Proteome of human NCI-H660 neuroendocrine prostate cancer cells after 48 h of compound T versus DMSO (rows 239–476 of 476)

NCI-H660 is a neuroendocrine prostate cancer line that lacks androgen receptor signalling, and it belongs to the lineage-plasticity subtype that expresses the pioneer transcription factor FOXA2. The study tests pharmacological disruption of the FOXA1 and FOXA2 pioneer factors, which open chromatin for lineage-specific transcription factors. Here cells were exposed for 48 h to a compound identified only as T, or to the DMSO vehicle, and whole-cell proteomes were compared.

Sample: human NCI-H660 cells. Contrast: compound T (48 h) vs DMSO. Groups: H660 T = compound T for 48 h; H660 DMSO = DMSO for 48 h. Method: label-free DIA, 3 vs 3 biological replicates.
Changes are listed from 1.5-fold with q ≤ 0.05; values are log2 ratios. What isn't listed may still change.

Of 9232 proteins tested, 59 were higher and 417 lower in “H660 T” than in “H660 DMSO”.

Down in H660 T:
Symbol	Accession	Description	Log2 ratio	Same direction in	q
MELK	Q14680	Maternal embryonic leucine zipper kinase	-0.9	3/3	0.0004
CDKN3	Q16667	Cyclin-dependent kinase inhibitor 3	-0.9	3/3	0.0002
COX16	Q9P0S2	Cytochrome c oxidase assembly protein COX16 homolog, mitochondrial	-0.9	2/2	0.01
ADGRL1	O94910	Adhesion G protein-coupled receptor L1	-0.9	3/3	0.0007
ZNF503	Q96F45	Zinc finger protein 503	-0.9	3/3	0.002
MCL1	Q07820	Induced myeloid leukemia cell differentiation protein Mcl-1	-0.9	3/3	0.0004
NOPCHAP1	Q8N5I9	NOP protein chaperone 1	-0.9	2/2	0.01
PHF19	Q5T6S3	PHD finger protein 19	-0.9	3/3	0.0005
STEEP1	Q9H5V9	STING ER exit protein	-0.9	3/3	0.002
RXRA	P19793	Retinoic acid receptor RXR-alpha	-0.9	3/3	0.0005
PCP4	P48539	Calmodulin regulator protein PCP4	-0.9	3/3	0.005
SYDE2	Q5VT97	Rho GTPase-activating protein SYDE2	-0.9	3/3	0.0002
FBXL6	Q8N531	F-box/LRR-repeat protein 6	-0.9	3/3	0.001
ZBED4	O75132	Zinc finger BED domain-containing protein 4	-0.9	3/3	0.001
TOX3	O15405	TOX high mobility group box family member 3	-0.9	3/3	0.003
USP1	O94782	Ubiquitin carboxyl-terminal hydrolase 1	-0.9	3/3	0.0009
KIFC3	Q9BVG8	Kinesin-like protein KIFC3	-0.9	3/3	0.0007
FNDC10	F2Z333	Fibronectin type III domain-containing protein 10	-0.9	3/3	0.003
FAM110A	Q9BQ89	Protein FAM110A	-0.8	3/3	0.0006
DEPDC1	Q5TB30	DEP domain-containing protein 1A	-0.8	3/3	0.005
KLF16	Q9BXK1	Krueppel-like factor 16	-0.8	2/2	0.02
TPX2	Q9ULW0	Targeting protein for Xklp2	-0.8	3/3	0.003
PER3	P56645	Period circadian protein homolog 3	-0.8	3/3	0.003
ATXN7	O15265	Ataxin-7	-0.8	3/3	0.007
IVNS1ABP	Q9Y6Y0	Influenza virus NS1A-binding protein	-0.8	3/3	0.0003
TTC3	P53804	E3 ubiquitin-protein ligase TTC3	-0.8	3/3	0.003
OBI1	Q5W0B1	ORC ubiquitin ligase 1	-0.8	2/2	0.003
KIF26A	Q9ULI4	Kinesin-like protein KIF26A	-0.8	3/3	0.0006
CDCA7L	Q96GN5	Cell division cycle-associated 7-like protein	-0.8	3/3	0.001
UBXN2A	P68543	UBX domain-containing protein 2A	-0.8	3/3	0.01
CKS2	P33552	Cyclin-dependent kinases regulatory subunit 2	-0.8	3/3	0.005
KCNJ11	Q14654	ATP-sensitive inward rectifier potassium channel 11	-0.8	2/2	0.02
CDCA3	Q99618	Cell division cycle-associated protein 3	-0.8	3/3	0.003
SEMA4D	Q92854	Semaphorin-4D	-0.8	3/3	0.001
DLGAP5	Q15398	Disks large-associated protein 5	-0.8	3/3	0.001
MAGEA3	P43357	Melanoma-associated antigen 3	-0.8	3/3	0.0004
LIN37	Q96GY3	Protein lin-37 homolog	-0.8	3/3	0.007
INA	Q16352	Alpha-internexin	-0.8	3/3	0.0004
TPGS1	Q6ZTW0	Tubulin polyglutamylase complex subunit 1	-0.8	3/3	0.005
PCSK1N	Q9UHG2	ProSAAS	-0.8	3/3	0.006
GATA2	P23769	Endothelial transcription factor GATA-2	-0.8	3/3	0.02
HLA-DQB1	P01920	HLA class II histocompatibility antigen, DQ beta 1 chain	-0.8	3/3	0.002
SELENON	Q9NZV5	Selenoprotein N	-0.8	3/3	0.008
BRINP2	Q9C0B6	BMP/retinoic acid-inducible neural-specific protein 2	-0.8	3/3	0.003
HMGCS1	Q01581	Hydroxymethylglutaryl-CoA synthase, cytoplasmic	-0.8	3/3	0.0002
TIGD5	Q53EQ6	Tigger transposable element-derived protein 5	-0.8	3/3	0.001
C5orf24	Q7Z6I8	UPF0461 protein C5orf24	-0.8	3/3	0.003
CDT1	Q9H211	DNA replication factor Cdt1	-0.8	3/3	0.0005
FPGS	Q05932	Folylpolyglutamate synthase, mitochondrial	-0.8	3/3	0.0002
ATXN7L3	Q14CW9	Ataxin-7-like protein 3	-0.8	3/3	0.03
GRAMD1A	Q96CP6	Protein Aster-A	-0.8	3/3	0.0005
CBFA2T2	O43439	Protein CBFA2T2	-0.8	3/3	0.0003
HLTF	Q14527	Helicase-like transcription factor	-0.8	3/3	0.0003
ZNF888	P0CJ79	Zinc finger protein 888	-0.8	3/3	0.005
HMGN5	P82970	High mobility group nucleosome-binding domain-containing protein 5	-0.8	3/3	0.003
PRR11	Q96HE9	Proline-rich protein 11	-0.8	2/2	0.002
MAFF	Q9ULX9	Transcription factor MafF	-0.8	3/3	0.005
GPC3	P51654	Glypican-3	-0.8	3/3	0.0002
CCNB1	P14635	G2/mitotic-specific cyclin-B1	-0.8	3/3	0.006
FBXO5	Q9UKT4	F-box only protein 5	-0.8	3/3	0.0007
AMER3	Q8N944	APC membrane recruitment protein 3	-0.8	3/3	0.002
PTOV1	Q86YD1	Prostate tumor-overexpressed gene 1 protein	-0.8	3/3	0.02
ASF1B	Q9NVP2	Histone chaperone ASF1B	-0.8	3/3	0.0002
ZCCHC2	Q9C0B9	Zinc finger CCHC domain-containing protein 2	-0.8	3/3	0.006
SKI	P12755	Ski oncogene	-0.8	3/3	0.002
TOX	O94900	Thymocyte selection-associated high mobility group box protein TOX	-0.8	2/2	0.006
LRATD1	Q96KN4	Protein LRATD1	-0.8	3/3	0.002
SLC39A14	Q15043	Metal cation symporter ZIP14	-0.8	3/3	0.0008
TCF12	Q99081	Transcription factor 12	-0.8	3/3	0.0008
PAX9	P55771	Paired box protein Pax-9	-0.8	3/3	0.0004
RRM1	P23921	Ribonucleoside-diphosphate reductase large subunit	-0.8	3/3	0.0001
AEBP2	Q6ZN18	Zinc finger protein AEBP2	-0.8	2/2	0.003
LMO3	Q8TAP4	LIM domain only protein 3	-0.8	3/3	0.0003
ZNF584	Q8IVC4	Zinc finger protein 584	-0.8	3/3	0.003
PARD6A	Q9NPB6	Partitioning defective 6 homolog alpha	-0.8	2/2	0.008
RBM38	Q9H0Z9	RNA-binding protein 38	-0.8	3/3	0.005
JUNB	P17275	Transcription factor JunB	-0.8	3/3	0.002
FAU	P62861	Ubiquitin-like FUBI-ribosomal protein eS30 fusion protein	-0.8	3/3	0.006
ARSJ	Q5FYB0	Arylsulfatase J	-0.8	2/2	0.03
UBE2B	P63146	Ubiquitin-conjugating enzyme E2 B	-0.8	3/3	0.0003
MID1IP1	Q9NPA3	Mid1-interacting protein 1	-0.7	3/3	0.004
PLEKHG1	Q9ULL1	Pleckstrin homology domain-containing family G member 1	-0.7	3/3	0.02
KLF12	Q9Y4X4	Krueppel-like factor 12	-0.7	3/3	0.002
RPS15	P62841	Small ribosomal subunit protein uS19	-0.7	3/3	0.007
FOXD1	Q16676	Forkhead box protein D1	-0.7	3/3	0.01
STAU1	O95793	Double-stranded RNA-binding protein Staufen homolog 1	-0.7	3/3	0.0002
ADIRF	Q15847	Adipogenesis regulatory factor	-0.7	3/3	0.003
STK25	O00506	Serine/threonine-protein kinase 25	-0.7	3/3	0.0007
SREBF2	Q12772	Sterol regulatory element-binding protein 2	-0.7	2/2	0.03
DUT	P33316	Deoxyuridine 5'-triphosphate nucleotidohydrolase, mitochondrial	-0.7	3/3	0.0002
CA8	P35219	Carbonic anhydrase-related protein	-0.7	3/3	0.0002
SDC1	P18827	Syndecan-1	-0.7	3/3	0.0004
CCNE1	P24864	G1/S-specific cyclin-E1	-0.7	2/2	0.03
TCF19	Q9Y242	Transcription factor 19	-0.7	3/3	0.0005
ZNF114	Q8NC26	Zinc finger protein 114	-0.7	2/2	0.03
SOX13	Q9UN79	Transcription factor SOX-13	-0.7	3/3	0.03
NR2F6	P10588	Nuclear receptor subfamily 2 group F member 6	-0.7	3/3	0.004
OGFOD3	Q6PK18	2-oxoglutarate and iron-dependent oxygenase domain-containing protein 3	-0.7	3/3	0.001
SLC4A8	Q2Y0W8	Electroneutral sodium bicarbonate exchanger 1	-0.7	3/3	0.001
TWSG1	Q9GZX9	Twisted gastrulation protein homolog 1	-0.7	3/3	0.01
HYLS1	Q96M11	Centriolar and ciliogenesis-associated protein HYLS1	-0.7	3/3	0.006
FMC1	Q96HJ9	Protein FMC1 homolog	-0.7	3/3	0.01
DENND5B	Q6ZUT9	DENN domain-containing protein 5B	-0.7	3/3	0.02
ZBTB33	Q86T24	Transcriptional regulator Kaiso	-0.7	3/3	0.0004
TIMELESS	Q9UNS1	Protein timeless homolog	-0.7	3/3	0.0003
MAGED1	Q9Y5V3	Melanoma-associated antigen D1	-0.7	3/3	0.0003
NACC2	Q96BF6	Nucleus accumbens-associated protein 2	-0.7	3/3	0.003
RET	P07949	Proto-oncogene tyrosine-protein kinase receptor Ret	-0.7	3/3	0.0006
PRRC2B	Q5JSZ5	Protein PRRC2B	-0.7	3/3	0.0002
PPP1R14D	Q9NXH3	Protein phosphatase 1 regulatory subunit 14D	-0.7	3/3	0.002
LMOD1	P29536	Leiomodin-1	-0.7	3/3	0.0002
ATAD5	Q96QE3	ATPase family AAA domain-containing protein 5	-0.7	3/3	0.002
IFITM3	Q01628	Interferon-induced transmembrane protein 3	-0.7	3/3	0.01
KCNK3	O14649	Potassium channel subfamily K member 3	-0.7	3/3	0.001
NCOA6	Q14686	Nuclear receptor coactivator 6	-0.7	3/3	0.002
PITX1	P78337	Pituitary homeobox 1	-0.7	2/2	0.01
ST14	Q9Y5Y6	Suppressor of tumorigenicity 14 protein	-0.7	3/3	0.0004
NSD1	Q96L73	Histone-lysine N-methyltransferase, H3 lysine-36 specific	-0.7	3/3	0.003
NRDC	O43847	Nardilysin	-0.7	3/3	0.0002
HSBP1	O75506	Heat shock factor-binding protein 1	-0.7	3/3	0.007
BCL9L	Q86UU0	B-cell CLL/lymphoma 9-like protein	-0.7	3/3	0.005
NEK2	P51955	Serine/threonine-protein kinase Nek2	-0.7	3/3	0.03
SDF4	Q9BRK5	45 kDa calcium-binding protein	-0.7	3/3	0.002
TMEM132A	Q24JP5	Transmembrane protein 132A	-0.7	3/3	0.0002
INCENP	Q9NQS7	Inner centromere protein	-0.7	3/3	0.005
ANTKMT	Q9BQD7	Adenine nucleotide translocase lysine N-methyltransferase	-0.7	3/3	0.02
APLP1	P51693	Amyloid beta precursor like protein 1	-0.7	3/3	0.0004
MEGF8	Q7Z7M0	Multiple epidermal growth factor-like domains protein 8	-0.7	3/3	0.004
KNSTRN	Q9Y448	Small kinetochore-associated protein	-0.7	3/3	0.0008
CD109	Q6YHK3	CD109 antigen	-0.7	3/3	0.0004
ENY2	Q9NPA8	Transcription and mRNA export factor ENY2	-0.7	3/3	0.0008
ALKBH6	Q3KRA9	Probable RNA/DNA demethylase ALKBH6	-0.7	3/3	0.04
RPS16	P62249	Small ribosomal subunit protein uS9	-0.7	3/3	0.01
TCEA3	O75764	Transcription elongation factor A protein 3	-0.7	3/3	0.003
KCNK9	Q9NPC2	Potassium channel subfamily K member 9	-0.7	2/2	0.007
GTSE1	Q9NYZ3	G2 and S phase-expressed protein 1	-0.7	3/3	0.001
FBXO28	Q9NVF7	F-box only protein 28	-0.7	3/3	0.002
CDK1	P06493	Cyclin-dependent kinase 1	-0.7	3/3	0.0003
HAPSTR1	Q14CZ0	HUWE1-associated protein modifying stress responses 1	-0.7	3/3	0.004
ELFN2	Q5R3F8	Protein phosphatase 1 regulatory subunit 29	-0.7	3/3	0.0008
MBIP	Q9NS73	MAP3K12-binding inhibitory protein 1	-0.7	3/3	0.0004
KIAA1586	Q9HCI6	E3 SUMO-protein ligase KIAA1586	-0.7	3/3	0.005
NARF	Q9UHQ1	Nuclear prelamin A recognition factor	-0.7	3/3	0.0004
FBXO9	Q9UK97	F-box only protein 9	-0.7	3/3	0.003
PDE9A	O76083	High affinity cGMP-specific 3',5'-cyclic phosphodiesterase 9A	-0.7	3/3	0.02
ALYREF	Q86V81	THO complex subunit 4	-0.7	3/3	0.02
ZBTB9	Q96C00	Zinc finger and BTB domain-containing protein 9	-0.7	2/2	0.03
BIRC5	O15392	Baculoviral IAP repeat-containing protein 5	-0.7	3/3	0.0004
PCGF3	Q3KNV8	Polycomb group RING finger protein 3	-0.7	3/3	0.02
SCOC	Q9UIL1	Short coiled-coil protein	-0.7	3/3	0.006
TTLL7	Q6ZT98	Tubulin polyglutamylase TTLL7	-0.7	3/3	0.005
RTKN2	Q8IZC4	Rhotekin-2	-0.7	3/3	0.0005
SMAD9	O15198	Mothers against decapentaplegic homolog 9	-0.7	3/3	0.01
NABP2	Q9BQ15	SOSS complex subunit B1	-0.7	3/3	0.002
VASN	Q6EMK4	Vasorin	-0.7	3/3	0.006
RMND5B	Q96G75	E3 ubiquitin-protein transferase RMND5B	-0.7	3/3	0.005
DNMT1	P26358	DNA (cytosine-5)-methyltransferase 1	-0.7	3/3	0.0008
ESRRA	P11474	Steroid hormone receptor ERR1	-0.7	3/3	0.04
SLX4	Q8IY92	Structure-specific endonuclease subunit SLX4	-0.7	3/3	0.004
ARL4C	P56559	ADP-ribosylation factor-like protein 4C	-0.7	3/3	0.01
CIBAR1	A1XBS5	CBY1-interacting BAR domain-containing protein 1	-0.6	3/3	0.002
FANCM	Q8IYD8	Fanconi anemia group M protein	-0.6	2/2	0.03
RAD54L	Q92698	DNA repair and recombination protein RAD54-like	-0.6	3/3	0.01
ZC3H10	Q96K80	Zinc finger CCCH domain-containing protein 10	-0.6	3/3	0.02
CDCA2	Q69YH5	Cell division cycle-associated protein 2	-0.6	3/3	0.004
JPT2	Q9H910	Jupiter microtubule associated homolog 2	-0.6	3/3	0.002
PHF8	Q9UPP1	Histone lysine demethylase PHF8	-0.6	3/3	0.001
C5orf22	Q49AR2	UPF0489 protein C5orf22	-0.6	3/3	0.002
FAM133B	Q5BKY9	Protein FAM133B	-0.6	2/2	0.03
PATZ1	Q9HBE1	POZ-, AT hook-, and zinc finger-containing protein 1	-0.6	3/3	0.0007
DAB2IP	Q5VWQ8	Disabled homolog 2-interacting protein	-0.6	3/3	0.001
RTF2	Q9BY42	Replication termination factor 2	-0.6	3/3	0.0006
STARD4	Q96DR4	StAR-related lipid transfer protein 4	-0.6	3/3	0.004
AAMP	Q13685	Angio-associated migratory cell protein	-0.6	3/3	0.0007
MANSC1	Q9H8J5	MANSC domain-containing protein 1	-0.6	3/3	0.0007
LIAT1	Q6ZQX7	Protein LIAT1	-0.6	2/2	0.003
C9orf78	Q9NZ63	Splicing factor C9orf78	-0.6	3/3	0.001
TCEAL4	Q96EI5	Transcription elongation factor A protein-like 4	-0.6	3/3	0.001
SFRP1	Q8N474	Secreted frizzled-related protein 1	-0.6	3/3	0.004
NAA40	Q86UY6	N-alpha-acetyltransferase 40	-0.6	3/3	0.007
SETX	Q7Z333	Probable helicase senataxin	-0.6	3/3	0.002
CDK2AP1	O14519	Cyclin-dependent kinase 2-associated protein 1	-0.6	3/3	0.02
SNX33	Q8WV41	Sorting nexin-33	-0.6	3/3	0.03
PIN4	Q9Y237	Peptidyl-prolyl cis-trans isomerase NIMA-interacting 4	-0.6	3/3	0.03
RACGAP1	Q9H0H5	Rac GTPase-activating protein 1	-0.6	3/3	0.03
GLCCI1	Q86VQ1	Glucocorticoid-induced transcript 1 protein	-0.6	3/3	0.0005
UBE2A	P49459	Ubiquitin-conjugating enzyme E2 A	-0.6	3/3	0.0008
ARHGAP19	Q14CB8	Rho GTPase-activating protein 19	-0.6	3/3	0.03
ASPM	Q8IZT6	Abnormal spindle-like microcephaly-associated protein	-0.6	3/3	0.0003
TEDC1	Q86SX3	Tubulin epsilon and delta complex protein 1	-0.6	3/3	0.004
NES	P48681	Nestin	-0.6	3/3	0.003
CRY1	Q16526	Cryptochrome-1	-0.6	3/3	0.005
UHRF1	Q96T88	E3 ubiquitin-protein ligase UHRF1	-0.6	3/3	0.0008
RBM3	P98179	RNA-binding protein 3	-0.6	3/3	0.006
APEX2	Q9UBZ4	DNA-(apurinic or apyrimidinic site) endonuclease 2	-0.6	3/3	0.002
RANGRF	Q9HD47	Ran guanine nucleotide release factor	-0.6	3/3	0.002
CHAF1A	Q13111	Chromatin assembly factor 1 subunit A	-0.6	3/3	0.0005
CASP8AP2	Q9UKL3	CASP8-associated protein 2	-0.6	3/3	0.002
C11orf98	E9PRG8	Uncharacterized protein C11orf98	-0.6	3/3	0.03
PLK1	P53350	Serine/threonine-protein kinase PLK1	-0.6	3/3	0.002
NCOR2	Q9Y618	Nuclear receptor corepressor 2	-0.6	3/3	0.0003
TMPRSS13	Q9BYE2	Transmembrane protease serine 13	-0.6	3/3	0.001
BRAT1	Q6PJG6	Integrator complex assembly factor BRAT1	-0.6	3/3	0.0003
KLF3	P57682	Krueppel-like factor 3	-0.6	3/3	0.004
BRF1	Q92994	Transcription factor IIIB 90 kDa subunit	-0.6	3/3	0.02
INIP	Q9NRY2	SOSS complex subunit C	-0.6	3/3	0.01
NOVA2	Q9UNW9	RNA-binding protein Nova-2	-0.6	3/3	0.0004
L1RE1	Q9UN81	LINE-1 retrotransposable element ORF1 protein	-0.6	3/3	0.007
COA4	Q9NYJ1	Cytochrome c oxidase assembly factor 4 homolog, mitochondrial	-0.6	3/3	0.008
CCDC117	Q8IWD4	Coiled-coil domain-containing protein 117	-0.6	3/3	0.001
WDR72	Q3MJ13	WD repeat-containing protein 72	-0.6	3/3	0.02
RHBDD2	Q6NTF9	Rhomboid domain-containing protein 2	-0.6	3/3	0.01
ATF7IP	Q6VMQ6	Activating transcription factor 7-interacting protein 1	-0.6	3/3	0.0008
BCOR	Q6W2J9	BCL-6 corepressor	-0.6	3/3	0.002
RRM2	P31350	Ribonucleoside-diphosphate reductase subunit M2	-0.6	3/3	0.0004
KNOP1	Q1ED39	Lysine-rich nucleolar protein 1	-0.6	3/3	0.006
RPS20	P60866	Small ribosomal subunit protein uS10	-0.6	3/3	0.004
SGCD	Q92629	Delta-sarcoglycan	-0.6	2/2	0.02
MPPE1	Q53F39	Metallophosphoesterase 1	-0.6	3/3	0.002
TPRN	Q4KMQ1	Taperin	-0.6	2/2	0.009
FUZ	Q9BT04	Protein fuzzy homolog	-0.6	3/3	0.006
FBRSL1	Q9HCM7	Fibrosin-1-like protein	-0.6	2/2	0.002
CENPU	Q71F23	Centromere protein U	-0.6	3/3	0.01
MORF4L2	Q15014	Mortality factor 4-like protein 2	-0.6	3/3	0.02
MARK3	P27448	MAP/microtubule affinity-regulating kinase 3	-0.6	3/3	0.002
WAC	Q9BTA9	WW domain-containing adapter protein with coiled-coil	-0.6	3/3	0.003
HABP4	Q5JVS0	Intracellular hyaluronan-binding protein 4	-0.6	3/3	0.03
NLK	Q9UBE8	Serine/threonine-protein kinase NLK	-0.6	3/3	0.01
TFAP2A	P05549	Transcription factor AP-2-alpha	-0.6	3/3	0.005
MACIR	Q96GV9	Macrophage immunometabolism regulator	-0.6	3/3	0.005
ZFP90	Q8TF47	Zinc finger protein 90 homolog	-0.6	3/3	0.02
TMX2	Q9Y320	Thioredoxin-related transmembrane protein 2	-0.6	3/3	0.0004
HMGA1	P17096	High mobility group protein HMG-I/HMG-Y	-0.6	3/3	0.002
SREBF1	P36956	Sterol regulatory element-binding protein 1	-0.6	3/3	0.03
TMEM161A	Q9NX61	Transmembrane protein 161A	-0.6	3/3	0.0007
E4F1	Q66K89	Transcription factor E4F1	-0.6	3/3	0.03
USP21	Q9UK80	Ubiquitin carboxyl-terminal hydrolase 21	-0.6	3/3	0.004
RPL23A	P62750	Large ribosomal subunit protein uL23	-0.6	3/3	0.02